Hypothetical lipoprotein (Fjoh_2799), Flavobacterium johnsoniae

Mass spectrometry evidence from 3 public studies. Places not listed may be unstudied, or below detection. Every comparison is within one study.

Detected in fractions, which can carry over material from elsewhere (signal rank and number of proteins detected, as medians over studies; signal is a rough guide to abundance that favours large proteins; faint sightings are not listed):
* cultured cells, membranes: no. 460 of 1700 (2 studies)
* cultured cells, outer membrane: no. 520 of 1800 (1 study)

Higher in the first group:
* BamA depletion (aTC removed 6 h) vs BamA induced (with aTC), in membranes of Flavobacterium johnsoniae UW101 bamA depletion strain grown in CYE medium: 2.1x (n=3)